# krimp – KRIMP in Drosophila melanogaster

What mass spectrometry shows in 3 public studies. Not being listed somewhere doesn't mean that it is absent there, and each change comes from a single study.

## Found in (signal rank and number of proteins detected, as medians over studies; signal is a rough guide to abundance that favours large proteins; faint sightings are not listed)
- S2R+ cells: #1800 of 4200 (1 study)

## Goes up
- additional heterozygous Xrp1 M2-73 mutation vs RpS3 heterozygous mutant alone — wing imaginal discs of third-instar larvae of Drosophila melanogaster — 2-fold (n=3)

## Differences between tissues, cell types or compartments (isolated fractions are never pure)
- jump muscle vs flight muscle — Drosophila melanogaster — 1.6-fold higher (n=2)